Zymomonas mobilis ZMO1466 – Alpha/beta hydrolase fold protein

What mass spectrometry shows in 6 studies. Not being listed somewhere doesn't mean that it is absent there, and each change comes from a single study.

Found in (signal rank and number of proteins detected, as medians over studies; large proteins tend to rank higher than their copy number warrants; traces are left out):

- cultured cells — #790 of 1500 (6 studies, 530 to 1100)

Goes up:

- Zymomonas mobilis ZM4 cells grown in rich medium with glucose | aerobic vs anaerobic growth, rich medium, growth phase | 1.7× (n=3)
- Zymomonas mobilis ZM4 cells grown in rich medium with glucose | aerobic vs anaerobic growth, rich medium, stationary phase | 1.9× (n=3)
- Zymomonas mobilis ZM4 cells grown in minimal medium with glucose vs Zymomonas mobilis ZM4 cells grown in rich medium with glucose | minimal vs rich medium, anaerobic, growth phase | 1.9× (n=3)
- anaerobic minimal-medium cultures of Zymomonas mobilis ZM4 grown on glucose | 6 h vs first sample during ammonium-limited shift to N2 fixation | 1.5× (n=3)
- Zymomonas mobilis ZM4 cultures grown anaerobically | 0.8 M ethanol vs untreated minimal medium | 1.6× (n=3)
- Zymomonas mobilis ZM4 cultures grown anaerobically | 0.15 M isobutanol vs untreated minimal medium | 2.3× (n=4)

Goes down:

- cell pellets of Zymomonas mobilis ZM4 expressing Caulobacter crescentus glycosyl hydrolase GH3 | cellobiose-adapted growth vs glucose growth | 1.9× (n=3)
- extracellular fraction (culture supernatant) of Zymomonas mobilis ZM4 expressing Caulobacter crescentus glycosyl hydrolase GH3 | cellobiose-adapted growth vs glucose growth | 4.6× (n=3)
- extracellular fraction (culture supernatant) of Zymomonas mobilis ZM4 expressing Caulobacter crescentus glycosyl hydrolase GH3 | sucrose-adapted growth vs glucose growth | 3.6× (n=3)